# Nxt1 (NTF2-related export protein) in Rattus norvegicus

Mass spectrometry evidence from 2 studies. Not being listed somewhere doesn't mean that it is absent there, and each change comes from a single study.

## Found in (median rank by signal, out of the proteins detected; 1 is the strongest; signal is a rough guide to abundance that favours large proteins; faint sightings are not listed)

* bone marrow mesenchymal stromal cells: rank 4200 of 7300 (1 study)
* INS-1E cells: rank 5900 of 10000 (1 study)

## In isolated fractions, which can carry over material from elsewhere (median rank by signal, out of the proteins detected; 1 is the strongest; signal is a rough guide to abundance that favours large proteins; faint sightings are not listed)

* INS-1E cells, nucleus: rank 1100 of 9300 (1 study)

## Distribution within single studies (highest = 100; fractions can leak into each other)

* fractions of INS-1E cells: nucleus 100, whole 5, cytoplasm 2, membranes 1

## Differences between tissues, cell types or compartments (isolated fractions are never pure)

* nucleus vs total lysate [Rattus norvegicus INS-1E cells]: 20x higher (n=3)